# Dab2ip (Disabled homolog 2-interacting protein) in Mus musculus [Q3UHC7]

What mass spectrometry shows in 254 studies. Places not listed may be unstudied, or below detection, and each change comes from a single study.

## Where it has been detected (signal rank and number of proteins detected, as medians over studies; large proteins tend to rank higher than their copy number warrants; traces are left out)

midbrain; no. 970 of 5100 (1 study)
striatum; no. 1000 of 5700 (7 studies, 720 to 2100)
round spermatids; no. 1200 of 5200 (1 study)
prefrontal cortex; no. 1400 of 6200 (3 studies, 1100 to 2100)
thalamus; no. 2000 of 8800 (1 study)
corpus callosum; no. 1600 of 5100 (2 studies, 980 to 2100)
cortical neurons (Mus musculus with West Nile virus); no. 1600 of 4800 (1 study)
intestinal crypts; no. 1500 of 3800 (2 studies, 1200 to 1800)
hypothalamus; no. 2000 of 6300 (6 studies, 760 to 3400)
cerebral cortex; no. 1900 of 5600 (12 studies, middle half 1700 to 2600)
subcutaneous adipose tissue; no. 2400 of 8700 (1 study)
primary neurons; no. 2500 of 9200 (1 study)
brain; no. 2200 of 5800 (31 studies, middle half 1600 to 2700)
cerebellum; no. 2400 of 6300 (6 studies, 1500 to 3100)
brain endothelial cells; no. 2100 of 4900 (4 studies, 1100 to 3300)
frontal cortex; no. 2200 of 5400 (2 studies, 2000 to 2400)
podocytes; no. 2600 of 7400 (1 study)
nucleus accumbens; no. 2300 of 5400 (1 study)
cortical neurons; no. 2300 of 5500 (7 studies, 1600 to 3400)
B16-F10 cells; no. 2700 of 7400 (1 study)
pericytes; no. 2200 of 5000 (1 study)
cortex; no. 2300 of 5400 (2 studies, 2200 to 2400)
visceral adipose tissue; no. 2600 of 6300 (2 studies, 2400 to 2700)
hepatoma cells; no. 3000 of 8600 (1 study)
calvarial osteoblasts; no. 2300 of 4800 (1 study)
colon; no. 2900 of 7500 (5 studies, 2100 to 5300)
lung; no. 2500 of 5800 (13 studies, middle half 1800 to 2900)
lung tumor; no. 2500 of 5500 (1 study)
Neuro-2a cells; no. 2000 of 3500 (1 study)
embryo head; no. 2900 of 7400 (1 study)
glomeruli; no. 3400 of 9700 (1 study)
cultured hippocampal neurons; no. 2300 of 4400 (1 study)
colon epithelial cells; no. 2600 of 5800 (4 studies, 1900 to 2900)
somites; no. 3000 of 7500 (1 study)
embryonic cerebral cortex; no. 2800 of 6200 (2 studies, 2700 to 2800)
skin fibroblasts; no. 2600 of 5400 (1 study)
hippocampus; no. 2600 of 5100 (26 studies, middle half 2100 to 2900)
brown adipose tissue; no. 2800 of 6000 (5 studies, 1100 to 3600)
forebrain; no. 3200 of 7600 (1 study)
anterior presomitic mesoderm; no. 3200 of 7500 (1 study)
neural retina; no. 2900 of 6200 (2 studies, 2900 to 3000)
heart left ventricle; no. 2700 of 5100 (2 studies, 2500 to 2900)
bEnd.3 cells; no. 2900 of 5300 (2 studies, 2700 to 3000)
intestine; no. 3500 of 7800 (2 studies, 3100 to 4000)
cardiac outflow tract; no. 3200 of 6200 (1 study)
femur; no. 3200 of 6200 (1 study)
heart; no. 2800 of 4800 (4 studies, 2700 to 4300)
neocortex; no. 3000 of 5100 (1 study)
MIN6 cells; no. 3800 of 8300 (1 study)
MH22a cells; no. 3300 of 6300 (1 study)
dorsal root ganglion; no. 3700 of 7900 (3 studies, 2800 to 4200)
lung fibroblasts; no. 3500 of 7100 (1 study)
kidney; no. 3400 of 6700 (4 studies, 3300 to 4800)
liver endothelial cells; no. 2700 of 4100 (1 study)
colon epithelium (Mus musculus with Citrobacter rodentium); no. 3300 of 6300 (1 study)
gastruloids; no. 3200 of 5500 (1 study)
dentate gyrus; no. 3000 of 4700 (1 study)
embryonic stem cells; no. 3200 of 5700 (14 studies, middle half 2800 to 3500)
retina; no. 3400 of 6100 (5 studies, 1500 to 3600)
left ventricle; no. 3000 of 4900 (1 study)
testis; no. 4000 of 8600 (3 studies, 2800 to 4900)
small intestine; no. 3400 of 6000 (2 studies, 2600 to 4100)
epididymal white adipose tissue; no. 3400 of 6200 (3 studies, 3100 to 3400)
embryonic fibroblasts; no. 3700 of 7300 (8 studies, middle half 2000 to 4500)
subcutaneous white adipose tissue; no. 3700 of 7100 (2 studies, 3500 to 3900)
spermatocytes; no. 3700 of 7000 (1 study)
spermatogonia; no. 3400 of 5900 (2 studies, 2500 to 4300)
hippocampal neurons; no. 3800 of 7300 (2 studies, 3800 to 3900)
liver sinusoidal endothelial cells; no. 3600 of 6500 (1 study)
posterior presomitic mesoderm; no. 3900 of 7400 (1 study)
gonadal adipose tissue; no. 3600 of 6400 (1 study)
kidney glomerulus; no. 4300 of 8800 (1 study)
mIMCD3 cells; no. 3500 of 5400 (1 study)
muscle stem cells; no. 3600 of 5900 (2 studies, 3400 to 3900)
CD8+ T cells; no. 4100 of 7700 (1 study)
liver; no. 3900 of 6700 (10 studies, middle half 3100 to 4900)
blood progenitor cells; no. 4400 of 8300 (1 study)
glomerulus; no. 3900 of 6300 (3 studies, 3200 to 4200)
forearm bone; no. 3900 of 6400 (1 study)
sciatic nerve; no. 4100 of 7000 (3 studies, 3300 to 4400)
large intestine; no. 4200 of 7300 (1 study)
stomach; no. 4300 of 7700 (3 studies, 3700 to 5400)
proximal colon; no. 3900 of 5900 (1 study)
distal colon; no. 3900 of 6000 (1 study)
pluripotent stem cells; no. 4300 of 7000 (1 study)
ileum; no. 4000 of 6100 (1 study)
adipose tissue; no. 4100 of 6500 (1 study)
fibroblasts; no. 4600 of 7900 (1 study)
gonadal white adipocytes; no. 4500 of 7600 (1 study)
primary myoblasts; no. 4000 of 6000 (1 study)
lymph node T cells; no. 4400 of 7000 (1 study)
peritoneal macrophages; no. 4400 of 6800 (1 study)
thoracic aorta; no. 4800 of 7900 (1 study)
tenocytes; no. 4300 of 6200 (1 study)
pancreas; no. 4900 of 7900 (1 study)
Hepa 1-6 cells; no. 4800 of 7800 (1 study)
ML-1 cells; no. 4800 of 7100 (1 study)
intestinal epithelial cells; no. 5100 of 7300 (1 study)
ovary; no. 5300 of 7900 (1 study)

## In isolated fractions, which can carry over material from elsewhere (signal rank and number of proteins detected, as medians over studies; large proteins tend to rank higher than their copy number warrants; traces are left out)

cerebral cortex, synaptoneurosomes; no. 720 of 8600 (1 study)
striatum, synaptic membranes; no. 450 of 3000 (1 study)
prefrontal cortex, synaptic membranes; no. 660 of 3100 (1 study)
hippocampus, synaptosomes; no. 950 of 4900 (2 studies, 740 to 1200)
striatum, synaptosomes; no. 1400 of 7800 (1 study)
brain, synaptoneurosomes; no. 1200 of 4300 (1 study)
cerebral cortex, synaptosomes; no. 1600 of 6400 (2 studies, 1200 to 2000)
brain microvessels, microvascular fragments; no. 2700 of 9100 (1 study)

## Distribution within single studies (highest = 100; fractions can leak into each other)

brain 100, kidney 43, liver 40
lung 100, brain 91, small intestine 85, subcutaneous white adipose tissue 60, down to bone marrow 21
dorsal spinal cord 100, dorsal root ganglion 97, sciatic nerve 70, paw skin 21

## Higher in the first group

Citrobacter rodentium infection (14 days) vs uninfected, in epithelial Dhps-deleted mice, in isolated colonic epithelial cells of mice: 24× (n=3)
epithelial Dhps deletion vs floxed control, both infected with Citrobacter rodentium, in isolated colonic epithelial cells of mice: 22× (n=3)
epiblast-like cells (48 h differentiation) vs naive embryonic stem cells, both wild type, in epiblast-like cells differentiated for 48 h from mouse J1 embryonic stem cells vs naive mouse J1 embryonic stem cells cultured in 2i/LIF: 1.8× (n=3)
Lrrc58 siRNA B vs scramble siRNA, in primary hepatocytes isolated from mouse liver, cultured: 1.4× (n=5)
ethanol vs untreated, in wild-type cells, in mouse kidney medullary (KM) cells: quantified only in WT EtOH (n=3)
Slc6a6 (TauT) knockout vs wild type, in Lin-negative leukemia stem cells sorted from spleens of leukemic mice: 1.6× (n=5)
hepatocyte Tsc1 knockout with RagA GTP vs wild type, in livers of adult female mice after 24 h fasting: 1.3× (n=4)
E15.5 vs E14, in neocortex lysate of CD-1 mice: 2.5× (n=3)
beta-cell Vps41 knockout vs floxed control, in pancreatic islets of female mice: 1.8× (n=3)
round spermatids vs late diplotene spermatocytes, in sorted male germ cells from mouse testis: 2× (n=3)

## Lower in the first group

CYLD-deficient vs wild-type, day 4 of reprogramming, in mouse embryonic fibroblasts and early iPSC colonies during reprogramming with Yamanaka factors: 1.6× (n=3)
48 h of epiblast-like cell induction vs untreated, in mouse embryonic stem cells (E14TG2a) differentiated towards epiblast-like cells: 2× (n=4)
72 h of epiblast-like cell induction vs untreated, in mouse embryonic stem cells (E14TG2a) differentiated towards epiblast-like cells: 2× (n=4)
epiblast-like stem cells (72 h) vs 2iL ground state, in mouse E14Tg2a embryonic stem cells: 1.6× (n=3)
2iL to serum/LIF for 3 days vs 2iL, in mouse E14Tg2a embryonic stem cells: 2× (n=3)
2iL to serum/LIF for 7 days vs 2iL, in mouse E14Tg2a embryonic stem cells: 2.4× (n=3)
120 h vs 0 h, in mouse embryonic stem cell-derived gastruloids: 1.7× (n=3)
medium from Atg7 knockout adipocytes vs medium from wild type adipocytes, both on high-fat diet, in medium conditioned for 24 h by gonadal white adipose tissue adipocytes from high-fat-diet-fed mice: 6.7× (n=4)
6-AN/Cys@ZIF-8 (24 h) vs untreated, in mouse Hepa1-6 hepatoma cells: 1.6× (n=4)
Nedd4-2 conditional knockout vs control, both on vehicle food, in lungs of adult mice with doxycycline-inducible Nedd4-2 deletion in lung epithelial cells and littermate controls: 1.5× (n=8)
bleomycin-induced fibrosis at day 28 vs healthy day 0, in lung tissue of mice: 1.6× (n=4)
early diplotene vs late pachytene spermatocytes, in sorted male germ cells from mouse testis: 3.5× (n=3)

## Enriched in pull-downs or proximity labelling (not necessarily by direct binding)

PSD95 turboID vs cytosolic turboID, in streptavidin pull-downs of biotinylated proteins from mouse cortical neurons: 4.3× (n=2)
PSD95 turboID vs no turboID, in streptavidin pull-downs of biotinylated proteins from mouse cortical neurons: 6.4× (n=2)
anti-Menin pull-down vs control IgG pull-down, in cerebral cortex of E18.5 mouse embryos: 7.8× (n=2)
Myc-BirA*-TRIM67 deltaRING pull-down vs Myc-BirA* alone, in streptavidin pull-downs of biotinylated proteins from cultured mouse embryonic cortical neurons: 2.8× (n=2)
PSD95 intrabody-TurboID vs control TurboID, wild-type mice, 1 month, in biotinylated proteins captured from hippocampal CA1 pyramidal neurons of mice: 6.8× (n=4)
PSD95 intrabody-TurboID vs control TurboID, AppNL-G-F mice, 1 month, in biotinylated proteins captured from hippocampal CA1 pyramidal neurons of mice: 6.3× (n=4)
PSD95 intrabody-TurboID vs control TurboID, wild-type mice, 6 months, in biotinylated proteins captured from hippocampal CA1 pyramidal neurons of mice: 6.3× (n=4)
PSD95 intrabody-TurboID vs control TurboID, AppNL-G-F mice, 6 months, in biotinylated proteins captured from hippocampal CA1 pyramidal neurons of mice: 7.2× (n=4); this study has 4 more such comparisons
APEX2 labeling vs APEX2-negative control, in streptavidin pull-downs from medial forebrain bundle of adult mice with APEX2 expressed in dopaminergic neurons: quantified only in MFB APEX2 (n=4)
PSD-targeted TurboID vs no TurboID, in streptavidin pull-downs from somatosensory cortex of Tlx3-Cre mice (layer 5 IT neurons): quantified only in Tlx3 PSD (n=2)
PSD-targeted TurboID vs cytoplasmic TurboID, in streptavidin pull-downs from somatosensory cortex of Tlx3-Cre mice (layer 5 IT neurons): 6.4× (n=3)
PSD-targeted TurboID vs no TurboID, in streptavidin pull-downs from somatosensory cortex of Sim1-Cre mice (layer 5 PT neurons): quantified only in Sim1 PSD (n=2)
PSD-targeted TurboID vs cytoplasmic TurboID, in streptavidin pull-downs from somatosensory cortex of Sim1-Cre mice (layer 5 PT neurons): 5.1× (n=3)
APEX2 labeling vs APEX2-negative control, in streptavidin pull-downs from ventral midbrain of adult mice with APEX2 expressed in dopaminergic neurons: quantified only in VM APEX2 (n=4)

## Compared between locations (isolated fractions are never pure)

MoVes vs large EVs, in extracellular vesicles from mouse 4T1 breast cancer cells: 4.3× lower (n=3)
kidney vs brain, in Mus musculus: 2.4× lower (n=2)
left atrium vs left ventricle, in heart tissue of mice: 3.6× lower (n=3)
liver vs brain, in Mus musculus: 2.6× lower (n=2)
lung vs liver, ZT7, in Mus musculus nuclear extract: 5.1× higher (n=3)
lung vs liver, ZT10, in Mus musculus nuclear extract: 7.4× higher (n=3)

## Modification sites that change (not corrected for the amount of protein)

S1168 phosphorylation (Q3UHC7): high KCl (56 mM, 5 min) vs low KCl (5.6 mM, 5 min), in cultured hippocampal neurons from mouse embryos (DIV21): 1.5× lower (n=4)
S702 phosphorylation (Q3UHC7): insulin stimulation vs no insulin, both untreated, in 3T3-L1 adipocytes differentiated in culture from fibroblasts: 2.3× higher (n=4)
S702 phosphorylation (Q3UHC7): insulin (100 nM, 10 min) vs no insulin, in control cells, in mouse 3T3-L1 adipocytes differentiated in culture: 2.6× higher (n=6)
S702 phosphorylation (Q3UHC7): insulin (100 nM, 10 min) vs no insulin, in dexamethasone-treated cells, in mouse 3T3-L1 adipocytes differentiated in culture: 2.8× higher (n=4)
S702 phosphorylation (Q3UHC7): insulin (100 nM, 10 min) vs no insulin, in TNF-treated cells, in mouse 3T3-L1 adipocytes differentiated in culture: 2.3× higher (n=4)
S702 phosphorylation (Q3UHC7): insulin (100 nM, 10 min) vs no insulin, in MPQ-treated cells, in mouse 3T3-L1 adipocytes differentiated in culture: 2.6× higher (n=4); this study has 6 more such comparisons
S702 phosphorylation (Q3UHC7): 72 h of epiblast-like cell induction vs untreated, in mouse embryonic stem cells (E14TG2a) differentiated towards epiblast-like cells: 2.2× lower (n=4)
S722 phosphorylation (Q3UHC7): high KCl (56 mM, 5 min) vs low KCl (5.6 mM, 5 min), in cultured hippocampal neurons from mouse embryos (DIV21): 3× lower (n=4)
S728 phosphorylation (Q3UHC7): etoposide (0.5 µM, 4 h) vs untreated, in mouse embryonic stem cells grown in SILAC medium: 1.6× higher (n=2)
S745 phosphorylation (Q3UHC7): high KCl (56 mM, 5 min) vs low KCl (5.6 mM, 5 min), in cultured hippocampal neurons from mouse embryos (DIV21): 1.5× lower (n=4)
S747 phosphorylation (Q3UHC7): insulin (100 nM, 10 min) vs no insulin, in TNF-treated cells, in mouse 3T3-L1 adipocytes differentiated in culture: 2.1× higher (n=4)
S747 phosphorylation (Q3UHC7): chronic insulin vs untreated, both insulin-stimulated, in mouse 3T3-L1 adipocytes differentiated in culture: 4× lower (n=4)
S747 phosphorylation (Q3UHC7): dexamethasone vs untreated, both insulin-stimulated, in mouse 3T3-L1 adipocytes differentiated in culture: 1.7× lower (n=4)
S747 phosphorylation (Q3UHC7): etoposide (0.5 µM, 4 h) vs untreated, in mouse embryonic stem cells grown in SILAC medium: 1.8× higher (n=2)
S747 phosphorylation (Q3UHC7): high KCl (56 mM, 5 min) vs low KCl (5.6 mM, 5 min), in cultured hippocampal neurons from mouse embryos (DIV21): 1.5× lower (n=4)
S895 phosphorylation (Q3UHC7): 4OHT induction of cRAF-ErT2 (2 h) vs non-induced, both with DMSO, in Erk1-knockout, Erk2-null mouse embryonic stem cells expressing analogue-sensitive Erk2 Q103A and inducible cRAF-ErT2: 1.5× higher (n=3)
S895 phosphorylation (Q3UHC7): pilocarpine-induced status epilepticus vs mock treatment, both 4 h after, diazepam given to both, in hippocampus of adult male C57BL/6N mice: 1.3× lower (n=4)
S978 phosphorylation (Q3UHC7): dexamethasone vs untreated, both insulin-stimulated, in mouse 3T3-L1 adipocytes differentiated in culture: 1.8× lower (n=4)
S978 phosphorylation (Q3UHC7): dexamethasone vs untreated, both unstimulated, in mouse 3T3-L1 adipocytes differentiated in culture: 1.9× lower (n=4)
S978 phosphorylation (Q3UHC7): 4OHT induction of cRAF-ErT2 (2 h) vs non-induced, both with DMSO, in Erk1-knockout, Erk2-null mouse embryonic stem cells expressing analogue-sensitive Erk2 Q103A and inducible cRAF-ErT2: 2.8× lower (n=3)
S978 phosphorylation (Q3UHC7): 1-NM-PP1 vs DMSO pretreatment, both with 4OHT induction, in Erk1-knockout, Erk2-null mouse embryonic stem cells expressing analogue-sensitive Erk2 Q103A and inducible cRAF-ErT2: 2.3× higher (n=3)
S978 phosphorylation (Q3UHC7): pilocarpine-induced status epilepticus vs mock treatment, both 24 h after, diazepam given to both, in hippocampus of adult male C57BL/6N mice: 1.3× lower (n=4)
S978 phosphorylation (Q3UHC7): 32 °C vs 37 °C, both in 350 mOsm/l medium, in quiescent primary lung fibroblasts from mice, grown to confluence in culture: 1.4× higher (n=2)
S992 phosphorylation (Q3UHC7): insulin stimulation vs no insulin, both untreated, in 3T3-L1 adipocytes differentiated in culture from fibroblasts: quantified only in control insulin (n=4)
S992 phosphorylation (Q3UHC7): insulin (100 nM, 10 min) vs no insulin, in MPQ-treated cells, in mouse 3T3-L1 adipocytes differentiated in culture: 3.7× higher (n=4)
S992 phosphorylation (Q3UHC7): chronic insulin vs untreated, both insulin-stimulated, in mouse 3T3-L1 adipocytes differentiated in culture: 3.3× lower (n=4)
S992 phosphorylation (Q3UHC7): dexamethasone vs untreated, both insulin-stimulated, in mouse 3T3-L1 adipocytes differentiated in culture: 2× lower (n=4)
S992 phosphorylation (Q3UHC7): TNF vs untreated, both insulin-stimulated, in mouse 3T3-L1 adipocytes differentiated in culture: 1.7× lower (n=4)
S992 phosphorylation (Q3UHC7): antimycin A vs untreated, both insulin-stimulated, in mouse 3T3-L1 adipocytes differentiated in culture: 1.9× lower (n=4)
S992 phosphorylation (Q3UHC7): 4OHT induction of cRAF-ErT2 (2 h) vs non-induced, both with DMSO, in Erk1-knockout, Erk2-null mouse embryonic stem cells expressing analogue-sensitive Erk2 Q103A and inducible cRAF-ErT2: 1.7× higher (n=3)
S992 phosphorylation (Q3UHC7): 1-NM-PP1 vs DMSO pretreatment, both with 4OHT induction, in Erk1-knockout, Erk2-null mouse embryonic stem cells expressing analogue-sensitive Erk2 Q103A and inducible cRAF-ErT2: 1.7× lower (n=3)
S995 phosphorylation (Q3UHC7): BCNU and auranofin (2 h) vs untreated, both without insulin, in 3T3-L1 adipocytes differentiated in culture from fibroblasts: 3× higher (n=4)
S995 phosphorylation (Q3UHC7): BCNU and auranofin (2 h) vs untreated, both stimulated with insulin, in 3T3-L1 adipocytes differentiated in culture from fibroblasts: 1.6× higher (n=4)
S995 phosphorylation (Q3UHC7): insulin stimulation vs no insulin, both untreated, in 3T3-L1 adipocytes differentiated in culture from fibroblasts: 9.7× higher (n=4)
S995 phosphorylation (Q3UHC7): insulin (100 nM, 10 min) vs no insulin, in control cells, in mouse 3T3-L1 adipocytes differentiated in culture: 9.8× higher (n=6)
S995 phosphorylation (Q3UHC7): insulin (100 nM, 10 min) vs no insulin, in dexamethasone-treated cells, in mouse 3T3-L1 adipocytes differentiated in culture: 8.8× higher (n=4)
S995 phosphorylation (Q3UHC7): insulin (100 nM, 10 min) vs no insulin, in TNF-treated cells, in mouse 3T3-L1 adipocytes differentiated in culture: 4.8× higher (n=4)
S995 phosphorylation (Q3UHC7): insulin (100 nM, 10 min) vs no insulin, in MPQ-treated cells, in mouse 3T3-L1 adipocytes differentiated in culture: 9.1× higher (n=4); this study has 6 more such comparisons
S995 phosphorylation (Q3UHC7): 4OHT induction of cRAF-ErT2 (2 h) vs non-induced, both with DMSO, in Erk1-knockout, Erk2-null mouse embryonic stem cells expressing analogue-sensitive Erk2 Q103A and inducible cRAF-ErT2: 1.8× higher (n=3)
S995 phosphorylation (Q3UHC7): 1-NM-PP1 vs DMSO pretreatment, both with 4OHT induction, in Erk1-knockout, Erk2-null mouse embryonic stem cells expressing analogue-sensitive Erk2 Q103A and inducible cRAF-ErT2: 1.7× lower (n=3)
S995 phosphorylation (Q3UHC7): high KCl (56 mM, 5 min) vs low KCl (5.6 mM, 5 min), in cultured hippocampal neurons from mouse embryos (DIV21): 1.3× lower (n=4)
S995 phosphorylation (Q3UHC7): 32 °C vs 37 °C, both in 350 mOsm/l medium, in quiescent primary lung fibroblasts from mice, grown to confluence in culture: 1.7× lower (n=2)
S995 phosphorylation (Q3UHC7): day 3 vs day 1 after plating, wild-type Erk1, in mouse NIH3T3 cell clones stably expressing human Erk1: 2.3× lower (n=3)
S995 phosphorylation (Q3UHC7): Fgfr2 lacking exon 18 fused to Bicc1 vs full-length Fgfr2 fused to Bicc1, in mouse NMuMG mammary epithelial cells stably expressing the indicated construct: 2.1× higher (n=3)